timeout Timeout, Drosophila melanogaster

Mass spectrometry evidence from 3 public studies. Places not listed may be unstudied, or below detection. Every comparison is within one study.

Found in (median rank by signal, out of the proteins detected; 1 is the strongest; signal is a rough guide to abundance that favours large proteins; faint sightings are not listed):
S2R+ cells; rank 1800 of 4200 (1 study)
testis; rank 3400 of 5700 (1 study)

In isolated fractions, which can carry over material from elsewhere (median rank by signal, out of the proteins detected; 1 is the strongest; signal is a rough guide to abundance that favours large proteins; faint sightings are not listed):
S2 cells, lipid droplets; rank 1200 of 4100 (1 study)

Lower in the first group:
Fl(2)d knockdown vs lacZ control knockdown — Drosophila S2R+ cells — 1.5-fold (n=4)